## Acyl-CoA thioesterase II (tesB), Pseudomonas aeruginosa [Q9HX74]

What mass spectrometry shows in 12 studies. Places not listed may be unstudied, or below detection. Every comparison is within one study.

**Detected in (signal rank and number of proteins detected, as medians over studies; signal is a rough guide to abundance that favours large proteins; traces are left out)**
• cultured cells (Pseudomonas aeruginosa with Pseudomonas phage phiKZ)  no. 1400 of 3000 (2 studies, 1100 to 1600)
• pellicle biofilm  no. 1200 of 1800 (1 study)
• cultured cells (Pseudomonas aeruginosa with Pseudomonas phage WCHPA-P1)  no. 1800 of 3400 (1 study)
• cultured cells  no. 1900 of 3500 (8 studies, middle half 1600 to 2100)
• intracellular in epithelial cells (Pseudomonas aeruginosa with Homo sapiens)  no. 2900 of 4200 (1 study)

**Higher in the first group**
• oxaborole-resistant mutant 11 vs wild type — Pseudomonas aeruginosa cultured in LB medium to early stationary phase — quantified only in Mutant 11 (n=4)
• nutrient-replete growth vs 48 h nitrogen starvation — Pseudomonas aeruginosa UCBPP-PA14 cells in MOPS minimal medium — 1.5x (n=4)

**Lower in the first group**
• hydrogen peroxide (2 h) vs untreated 2 h control — Pseudomonas aeruginosa clinical isolate LESB58 grown in cation-adjusted Mueller-Hinton broth — 1.8x (n=4)
• carbenicillin (4 h) vs untreated 4 h control — Pseudomonas aeruginosa clinical isolate LESB58 grown in cation-adjusted Mueller-Hinton broth — 1.5x (n=4)